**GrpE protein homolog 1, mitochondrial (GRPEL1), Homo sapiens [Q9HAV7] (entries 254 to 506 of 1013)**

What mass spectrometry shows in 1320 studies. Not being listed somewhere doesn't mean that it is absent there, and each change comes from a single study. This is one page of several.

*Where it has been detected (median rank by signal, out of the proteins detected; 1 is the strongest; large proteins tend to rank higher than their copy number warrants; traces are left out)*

  MDA-MB-231 cells | #890 of 4500 (37 studies, middle half 720 to 1200)
  blood outgrowth endothelial cells | #1200 of 8300 (1 study)
  Caki-1 cells | #620 of 2200 (3 studies, 550 to 1100)
  SEM cells | #1200 of 8100 (1 study)
  activated CD4+ T cells | #780 of 3400 (1 study)
  alveolar type 2 epithelial cells | #680 of 2600 (1 study)
  skin organoid epidermis | #1100 of 7100 (1 study)
  HGEK-16 gingival keratinocytes (Homo sapiens with Aggregatibacter actinomycetemcomitans) | #770 of 3300 (1 study)
  1321N1 cells | #1400 of 11000 (1 study)
  internal thoracic artery endothelial cells | #740 of 3000 (1 study)
  Kasumi-1 cells | #900 of 4500 (3 studies, 850 to 920)
  MRC-5 cells (Homo sapiens with Simian adenovirus Y25 with Severe acute respiratory syndrome coronavirus 2) | #1000 of 5900 (1 study)
  MOLT-4 cells | #1000 of 5600 (2 studies, 890 to 1100)
  Purkinje cells | #790 of 3400 (1 study)
  HFFF-TERT fibroblasts (Homo sapiens with Human betaherpesvirus 5) | #1100 of 7000 (2 studies, 1100 to 1200)
  adrenal medulla | #670 of 2400 (1 study)
  aortic endothelial cells | #1100 of 6100 (2 studies)
  NCI-H1650 cells | #790 of 3300 (1 study)
  MM.1S cells | #1000 of 5600 (8 studies, middle half 830 to 1100)
  mammary epithelial and breast cancer cell lines | #900 of 4300 (1 study)
  MCF-7 cells | #930 of 4600 (31 studies, middle half 640 to 1300)
  T-ALL cells | #950 of 4800 (2 studies, 820 to 1100)
  U-87 MG cells | #1200 of 7400 (3 studies, 550 to 1200)
  right atrium | #1000 of 5200 (2 studies, 950 to 1000)
  keratinocytes | #890 of 4200 (5 studies, 470 to 1200)
  neural progenitor cells | #1200 of 7300 (3 studies, 1100 to 1400)
  SW48 cells | #800 of 3400 (1 study)
  KG-1 cells | #1100 of 6000 (1 study)
  patient-derived tumoroids | #1100 of 6600 (1 study)
  liver endothelial cells | #1300 of 8400 (1 study)
  AML cells | #1100 of 5800 (4 studies, 400 to 2200)
  A549-ACE2 cells (Homo sapiens with Severe acute respiratory syndrome-related coronavirus) | #1100 of 5700 (1 study)
  colon organoids | #1000 of 5400 (2 studies, 980 to 1100)
  dermal microvascular endothelial cells | #1200 of 6700 (2 studies, 830 to 1500)
  HGEK-16 gingival keratinocytes (Homo sapiens with Aggregatibacter aphrophilus) | #810 of 3300 (1 study)
  PL45 cells | #700 of 2500 (1 study)
  CD8+ CAR-T cells | #1100 of 6400 (1 study)
  BLM cells | #1300 of 7700 (1 study)
  SCaBER cells | #1100 of 5400 (1 study)
  myospheres | #720 of 2500 (1 study)
  K029A cells | #1200 of 6600 (1 study)
  SUP-T1 cells | #810 of 3100 (1 study)
  BeWo b30 cells | #920 of 4000 (1 study)
  bladder cancer cell lines | #1000 of 4900 (1 study)
  MD55A3 cells | #1300 of 7700 (1 study)
  midbrain organoids | #1200 of 6300 (1 study)
  B-ALL cells | #620 of 1800 (1 study)
  JHOC-5 cells | #1200 of 6900 (2 studies, 960 to 1500)
  OMM2.5 cells | #850 of 3400 (1 study)
  liver spheroids | #890 of 3700 (2 studies, 700 to 1100)
  A549 cells (Homo sapiens with Human adenovirus C serotype 5) | #1100 of 5600 (1 study)
  myocardium | #780 of 2800 (1 study)
  C-28/I2 cells | #910 of 3800 (1 study)
  HK-2 cells (Homo sapiens with Severe acute respiratory syndrome coronavirus 2) | #970 of 4300 (1 study)
  Huh1 cells | #1100 of 5900 (2 studies, 1000 to 1200)
  UT-7 cells | #1100 of 5900 (1 study)
  MOLT-16 cells | #860 of 3400 (1 study)
  induced regulatory T cells | #880 of 3500 (1 study)
  bronchial epithelial cells | #910 of 3700 (3 studies, 880 to 1400)
  liver sinusoidal endothelial cells | #1200 of 6800 (1 study)
  pericytes (Homo sapiens with Severe acute respiratory syndrome coronavirus 2) | #1200 of 6500 (1 study)
  KG-1a cells | #1200 of 6000 (1 study)
  A549 cells | #1200 of 6200 (30 studies, middle half 790 to 1500)
  fibroblasts (Homo sapiens with Murine respirovirus) | #1300 of 7300 (1 study)
  DKFZ-BT40 cells | #1100 of 5600 (1 study)
  Caki-2 cells | #870 of 3300 (1 study)
  embryonic stem cells | #1300 of 7100 (6 studies, 830 to 2200)
  HGEK-16 gingival keratinocytes | #840 of 3100 (1 study)
  T cells | #930 of 3700 (5 studies, 720 to 1300)
  limbal epithelial stem cells | #980 of 4100 (1 study)
  naive pluripotent stem cells | #1000 of 4300 (1 study)
  NUGC-4 cells | #740 of 2300 (1 study)
  iPSC-derived cardiac cells | #1300 of 6800 (1 study)
  interventricular septum | #1100 of 5400 (1 study)
  hepatocytes | #920 of 3500 (7 studies, 800 to 1100)
  neuroblastoma cells | #740 of 2300 (2 studies, 450 to 1000)
  heart | #920 of 3500 (4 studies, 860 to 1800)
  786-O cells | #680 of 1900 (2 studies, 580 to 780)
  synovial fibroblasts | #990 of 4100 (2 studies, 550 to 1400)
  patient-derived glioblastoma cells | #1000 of 4100 (1 study)
  BT-549 cells | #1200 of 5900 (4 studies, 590 to 1800)
  bone marrow mesenchymal stem cells | #1200 of 5500 (2 studies, 980 to 1300)
  induced hepatocytes | #1200 of 5900 (1 study)
  SK-MEL-147 cells | #1400 of 8000 (1 study)
  NCI-H2030 cells | #1200 of 5600 (2 studies, 870 to 1500)
  urothelial tumoroids | #970 of 3800 (1 study)
  A431 cells | #1200 of 6200 (4 studies, 700 to 1700)
  Capan-2 cells | #780 of 2400 (3 studies, 660 to 940)
  HGEK-16 gingival keratinocytes (Homo sapiens with Aggregatibacter aphrophilus with Aggregatibacter actinomycetemcomitans) | #910 of 3300 (1 study)
  CD4+ T cells | #1100 of 5200 (4 studies, 920 to 1400)
  adrenal gland | #1300 of 6300 (3 studies, 860 to 1400)
  NCI-H1568 cells | #1300 of 7200 (1 study)
  PNT1A cells | #1200 of 5300 (1 study)
  THP-1 macrophages | #900 of 3200 (11 studies, middle half 710 to 1100)
  HFFF-TERT fibroblasts (Homo sapiens with Vaccinia virus) | #1300 of 6900 (2 studies, 710 to 1900)
  KCNR cells | #1500 of 8700 (1 study)
  Caco-2 cells | #1100 of 4500 (7 studies, 490 to 1800)
  leukemic stem/progenitor cells | #1400 of 7800 (1 study)
  NCI-H660 cells | #1600 of 9500 (1 study)
  SW480 and SW620 cells | #970 of 3700 (1 study)
  astrocytes (Homo sapiens with Severe acute respiratory syndrome coronavirus 2) | #1200 of 5600 (1 study)
  hepatic stellate cells | #1300 of 6400 (1 study)
  A549 cells (Homo sapiens with Influenza B virus) | #1200 of 5300 (1 study)
  pheochromocytoma cells | #970 of 3600 (1 study)
  neurons | #1200 of 5800 (1 study)
  iPSC-derived astrocytes (Homo sapiens with JC polyomavirus) | #1400 of 7600 (1 study)
  NB1 cells | #1500 of 8300 (2 studies, 1200 to 1800)
  Ewing sarcoma cells | #1400 of 7300 (1 study)
  Hs 766T cells | #790 of 2400 (2 studies, 780 to 800)
  pericytes (Homo sapiens with Human immunodeficiency virus 1 with Severe acute respiratory syndrome coronavirus 2) | #1300 of 6500 (1 study)
  breast cell lines | #790 of 2300 (1 study)
  MAST109 cells | #1500 of 8700 (1 study)
  fibroblasts | #1300 of 6800 (5 studies, 550 to 1800)
  trophoblast stem cells | #1200 of 5200 (2 studies, 680 to 1700)
  MDA-MB-468 cells | #1200 of 5600 (5 studies, 1000 to 2200)
  WM-266-4 cells | #810 of 2500 (1 study)
  LM3 cells | #1200 of 5300 (1 study)
  gingival fibroblasts (Homo sapiens with Human alphaherpesvirus 1) | #1200 of 5200 (1 study)
  THP-1 cells (Homo sapiens with Mycobacterium marinum) | #910 of 3100 (1 study)
  stem cell-derived cerebral organoids | #1200 of 5600 (1 study)
  H1688 cells | #760 of 2200 (1 study)
  SH-SY5Y cells | #1400 of 7300 (14 studies, middle half 1100 to 1700)
  jejunal enteroids | #1300 of 6700 (1 study)
  HEK293A cells | #1100 of 4400 (1 study)
  glioma stem cells | #1500 of 8500 (2 studies, 1000 to 2000)
  endothelial cells | #1100 of 4300 (1 study)
  HEK293T cells (Homo sapiens with Human immunodeficiency virus 1) | #500 of 890 (1 study)
  KMS-34 cells | #1100 of 4700 (1 study)
  microglia | #1400 of 7200 (1 study)
  induced pluripotent stem cells | #1400 of 7000 (18 studies, middle half 1100 to 1600)
  epithelial cells | #890 of 2900 (1 study)
  double-positive cells | #1300 of 5800 (1 study)
  Mast97 cells | #1600 of 8700 (1 study)
  HEK293T cells (Homo sapiens with Severe acute respiratory syndrome coronavirus 2) | #1200 of 5200 (1 study)
  HSB-2 cells | #960 of 3300 (1 study)
  HFF-1 cells | #1100 of 4700 (4 studies, 760 to 1800)
  adipocytes | #1000 of 3700 (2 studies, 690 to 1400)
  A549 cells (Homo sapiens with Severe acute respiratory syndrome coronavirus 2) | #1100 of 4100 (4 studies, 620 to 1800)
  bone marrow mesenchymal stromal cells | #1200 of 4800 (2 studies, 960 to 1400)
  PC-3 and PC-3M cells | #870 of 2600 (1 study)
  ChiPS4 cells | #1100 of 3900 (1 study)
  CD8+ T cells | #870 of 2600 (3 studies, 790 to 1500)
  HPAF-II cells | #880 of 2700 (3 studies, 250 to 1100)
  ALL-SIL cells | #980 of 3300 (1 study)
  MKN45 cells | #840 of 2400 (1 study)
  P12-ICHIKAWA cells | #980 of 3300 (1 study)
  retinal pigment epithelium | #1400 of 7100 (1 study)
  cardiac microtissue | #980 of 3300 (1 study)
  HPB-ALL cells | #970 of 3200 (1 study)
  esophageal epithelium | #860 of 2500 (1 study)
  QH cells | #1000 of 3500 (1 study)
  A375R cells | #1300 of 5600 (1 study)
  HFFF-TERT fibroblasts | #1400 of 6900 (2 studies, 730 to 2100)
  A1847 cells | #1100 of 4400 (1 study)
  bronchial epithelial cells (Homo sapiens with Severe acute respiratory syndrome coronavirus 2) | #1300 of 5400 (1 study)
  HPNE cells | #1200 of 4900 (1 study)
  Merkel cell carcinoma xenograft tumor (Homo sapiens with Mus musculus) | #1800 of 11000 (1 study)
  EA.hy926 cells | #1500 of 7900 (2 studies, 1400 to 1700)
  AGS cells | #1300 of 5300 (3 studies, 740 to 1400)
  peripheral blood AML blasts | #1300 of 5500 (1 study)
  dermal lymphatic endothelial cells | #1200 of 4600 (1 study)
  prostate cancer organoids | #1500 of 7100 (1 study)
  astrocytes (Homo sapiens with Human immunodeficiency virus 1 with Severe acute respiratory syndrome coronavirus 2) | #1300 of 5600 (1 study)
  RPE1 cells | #1100 of 3800 (4 studies, 660 to 1300)
  mesangial cells | #1400 of 6800 (1 study)
  NLF cells | #1000 of 3600 (1 study)
  low-density neutrophils | #1000 of 3200 (1 study)
  H4 neuroglioma cells | #1000 of 3500 (1 study)
  colorectal adenoma | #1300 of 5200 (2 studies, 660 to 1900)
  kidney | #1000 of 3200 (7 studies, 410 to 1500)
  OVSAHO cells | #1300 of 5000 (1 study)
  intestinal organoid monolayers (Homo sapiens with microbial community) | #1400 of 6300 (1 study)
  kidney tubular epithelial cells | #1700 of 9200 (1 study)
  iPSC-derived myoblasts | #1400 of 5700 (1 study)
  CCRF-CEM cells | #1100 of 3600 (1 study)
  bronchial epithelial cells (Homo sapiens with Severe acute respiratory syndrome-related coronavirus) | #1300 of 5400 (1 study)
  kidney cortex | #1200 of 4600 (2 studies, 930 to 1500)
  metastatic tumor | #820 of 2100 (1 study)
  MKL-1 cells (Homo sapiens with Merkel cell polyomavirus) | #1100 of 3900 (1 study)
  LUHMES cells | #1200 of 4700 (2 studies, 830 to 1700)
  HBEC3-KT cells | #1200 of 4600 (1 study)
  dermal fibroblasts | #1300 of 5300 (10 studies, middle half 1100 to 2100)
  NBL-S cells | #1100 of 3900 (1 study)
  liver | #1300 of 4700 (19 studies, middle half 1000 to 1400)
  umbilical vein endothelial cells | #1200 of 4100 (6 studies, 440 to 1500)
  Ishikawa cells | #1300 of 5400 (2 studies, 1100 to 1600)
  hepatocyte spheroids | #1000 of 3200 (3 studies, 810 to 1000)
  peripheral blood leukemia cells | #1400 of 5600 (3 studies, 1400 to 1800)
  iPSC-derived retinal pigment epithelium | #1600 of 7600 (1 study)
  pancreatic neuroendocrine neoplasm | #1500 of 7000 (1 study)
  WaGa cells (Homo sapiens with Merkel cell polyomavirus) | #1200 of 4200 (1 study)
  OE33 cells | #1200 of 4600 (2 studies, 1000 to 1500)
  MelJuSo cells | #1300 of 5000 (2 studies, 760 to 1900)
  HCA2 fibroblasts | #820 of 2000 (1 study)
  iPSC-derived cardiomyocytes | #1500 of 6100 (6 studies, 1000 to 2300)
  LGG275 astrocytoma cells | #1400 of 5300 (1 study)
  intracellular in epithelial cells (Pseudomonas aeruginosa with Homo sapiens) | #1200 of 4200 (1 study)
  astrocytes | #1300 of 4800 (2 studies, 1000 to 1600)
  CHLA-266 cells | #980 of 2700 (1 study)
  ERα-CALUX cells | #1300 of 4700 (1 study)
  CD34+ hematopoietic stem/progenitor cells | #1600 of 7000 (1 study)
  embryoid bodies | #1600 of 7200 (1 study)
  HFFF2 cells | #1500 of 6700 (1 study)
  hepatocyte-like cells | #1100 of 3300 (1 study)
  KARPAS-45 cells | #1100 of 3400 (1 study)
  trophectoderm stem cells | #1000 of 3000 (1 study)
  HPAC cells | #940 of 2400 (3 studies, 900 to 1800)
  BxPC-3 cells | #1100 of 3300 (3 studies, 640 to 1100)
  BEAS-2B cells | #1400 of 5100 (2 studies, 1200 to 1600)
  LX-2 cells | #1600 of 7300 (2 studies, 1600 to 1700)
  LOUCY cells | #1200 of 3600 (1 study)
  BJ-5ta cells | #1500 of 6400 (1 study)
  Huh-7 Lunet cells | #990 of 2700 (1 study)
  lung adenocarcinoma cells | #1600 of 7100 (2 studies, 380 to 2800)
  LS174T cells | #1300 of 4700 (2 studies, 740 to 1900)
  UM-UC-3 cells | #1200 of 4100 (2 studies, 1100 to 1400)
  ABC-1 cells | #1100 of 3300 (1 study)
  jejunal enterocytes | #1500 of 6200 (1 study)
  LPS141 cells | #1600 of 6600 (1 study)
  prefrontal cortex | #1800 of 8500 (1 study)
  right atrial appendage | #1200 of 3900 (1 study)
  RC-K8 cells | #1700 of 7800 (1 study)
  bone marrow plasma cells | #1400 of 4900 (2 studies, 820 to 1900)
  glioblastoma stem cells | #1000 of 2900 (2 studies, 910 to 1200)
  adipose-derived stem cells | #1100 of 3100 (1 study)
  iPSC-derived midbrain progenitor cells | #1600 of 6700 (1 study)
  choroid plexus organoids | #1500 of 6300 (1 study)
  NCM460 cells | #710 of 1300 (1 study)
  ES-2 cells | #1400 of 4800 (1 study)
  mesenchymal stem cells | #1400 of 4800 (4 studies, 1200 to 1600)
  colon goblet cells | #1600 of 6800 (1 study)
  brain microvascular endothelial cells | #1400 of 4900 (5 studies, 1200 to 1900)
  melanoma | #1700 of 7300 (3 studies, 1600 to 2100)
  skeletal muscle organoids | #590 of 920 (1 study)
  iPSC-derived macrophages | #1400 of 5300 (3 studies, 1300 to 2600)
  ACH-3P cells | #1000 of 2600 (1 study)
  HEK293T cells (Homo sapiens with Human immunodeficiency virus 2) | #560 of 820 (1 study)
  CFPAC-1 cells | #920 of 2200 (2 studies, 870 to 960)
  dental pulp stem cells | #1300 of 4400 (1 study)
  CD4+CCR6+ T cells | #1400 of 5000 (1 study)
  HBLAK cells | #970 of 2400 (1 study)
  skin fibroblasts | #1300 of 4500 (6 studies, 670 to 1500)
  UMRC-2 cells | #970 of 2400 (1 study)
  oocytes | #870 of 1900 (1 study)
  pancreatic islets | #1400 of 4700 (3 studies, 910 to 2400)
  paraganglioma | #1200 of 3500 (1 study)
  MUTZ-3 cells | #1300 of 4200 (1 study)
  RPTEC/TERT1 cells | #1200 of 3300 (2 studies, 950 to 1400)
  iPSC-derived microglia | #1700 of 6700 (2 studies, 1400 to 1900)
  bronchoalveolar lavage fluid | #1400 of 4600 (1 study)
  left atrial appendage | #950 of 2200 (1 study)
  hTERT RPE-1 cells | #1700 of 7100 (3 studies, 1400 to 2300)
  451Lu cells | #1300 of 4000 (1 study)